FKBP15 (Peptidylprolyl isomerase) in Bos taurus

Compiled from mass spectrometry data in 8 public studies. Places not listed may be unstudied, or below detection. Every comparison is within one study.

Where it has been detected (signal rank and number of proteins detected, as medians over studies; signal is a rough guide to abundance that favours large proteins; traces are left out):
- 8-12 cell embryo [no. 580 of 1600 (1 study)]
- kidney [no. 1400 of 5200 (1 study)]
- embryo [no. 890 of 1700 (1 study)]
- 4-6 cell embryo [no. 900 of 1600 (1 study)]
- blastocyst [no. 1200 of 2200 (2 studies, 790 to 1600)]
- testis [no. 1800 of 4400 (1 study)]
- arcuate nucleus [no. 1800 of 4300 (1 study)]
- anterior pituitary [no. 2000 of 3800 (1 study)]
- MDBK cells (Bos taurus with Caprine alphaherpesvirus 1) [no. 2000 of 3100 (1 study)]
- MDBK cells [no. 2000 of 3100 (1 study)]